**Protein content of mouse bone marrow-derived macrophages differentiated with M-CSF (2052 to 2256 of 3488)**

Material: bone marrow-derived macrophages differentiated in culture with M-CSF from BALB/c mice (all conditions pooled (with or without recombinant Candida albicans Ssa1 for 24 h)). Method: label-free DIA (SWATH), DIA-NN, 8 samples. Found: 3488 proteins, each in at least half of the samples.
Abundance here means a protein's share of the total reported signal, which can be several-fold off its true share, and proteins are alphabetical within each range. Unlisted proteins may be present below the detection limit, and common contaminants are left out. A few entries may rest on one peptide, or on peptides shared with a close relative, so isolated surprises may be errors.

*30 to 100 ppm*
  Abraxas2
  Acot13
  Acp6
  Acsl5
  Adprs
  Agpat1
  Ak4
  Ano6
  Anp32e
  Ap3m1
  Aqr
  Arhgap18
  Arih1
  Arpin
  Atp13a1
  Baiap2
  Bcl7c/Bcl7b/Bcl7a
  Bid
  Bst2
  Cbl
  Ccdc124
  Cd300ld3
  Cela2a
  Cerk
  Cert1
  Cherp
  Chmp3
  Ciao1
  Clec12a
  Clpp
  Cnpy4
  Coasy
  Copg2
  Cops2
  Cr1l
  Crat
  Crkl
  Cryzl1
  Csf2ra
  Cstf1
  Cul3
  Cux1
  Cyth4
  Czib
  Dbt
  Ddx42
  Derl1
  Dgkz
  Dnaja3
  Dnajc10
  Dpp6
  Dynlt1
  Edf1
  Efl1
  Elp1
  Engase
  Erlin1
  Esyt2
  Ewsr1
  Exoc4
  Exoc5
  Exosc6
  Fes
  Flot1
  Gaa
  Gamt
  Gigyf2
  Gk
  Gmpr2
  Gnb4
  Gpx1
  Gripap1
  Hmgn5
  Hnmt
  Igbp1
  Igf1
  Igf2bp2
  Irak4
  Itgal
  Larp1
  Larp4
  Lemd2
  Lgals8
  Lims1
  Lin7c
  Lmbrd1
  Lpp
  Lrrfip1
  Macf1
  Magoh/Magohb
  Map7d1
  Mapre3
  Mccc1
  Mecp2
  Mecr
  Mesd
  Mndal
  Mrps28
  Msr1
  Mtss1
  Mtx1
  Myo9b
  Ndufb1
  Ndufs6
  Ndufv1
  Nek9
  Nit1
  Nmi
  Nt5c3a
  Nubp2
  Nudt2
  Nudt21
  Nup155
  Nup88
  Odr4
  Otulin
  Phf5a
  Pin4
  Plgrkt
  Pml
  Pnkp
  Pnlip
  Polr2h
  Ppie
  Ppm1g
  Ppp6c
  Praf2
  Preb
  Prex1
  Prkaa1
  Prpf38a
  Prpf4
  Psen2
  Psmd8
  Ptpn18
  Pts
  Uncharacterized protein KIAA0930 homolog (Q3UE31)
  Rabggta
  Rbbp7
  Rbms1
  Rcn2
  Rfc4
  Rnasel
  Rnf114
  Rock1
  Rsl1d1
  Sap18
  Sart1
  Septin8
  Sf3b1
  Sh3glb2
  Slc15a4
  Slc25a10
  Slc27a1
  Slc27a4
  Slc30a7
  Sltm
  Smap2
  Smarce1
  Smc3
  Snf8
  Snrpb2
  Snrpc
  Sntb2
  Snx30
  Snx7
  Stam
  Stim1
  Sting1
  Stk38
  Strn3
  Stx4
  Supt5h
  Tes
  Tex264
  Timm13
  Timm44
  Tlr3
  Tmem33
  Tnfaip2
  Tnfrsf1b
  Tomm34
  Tpr
  Trabd
  Tradd
  Trappc12
  Trappc9
  Tsg101
  Tuba1a
  Txnrd2
  U2surp
  Uba5
  Ube2v2
  Ube2z
  Ubl5
  Ubqln2
  Ubr4
  Uchl4/Uchl3
  Uprt
  Vps26b
  Vps45
  Wdr81
  Yipf4
  Zfpl1
  Znf706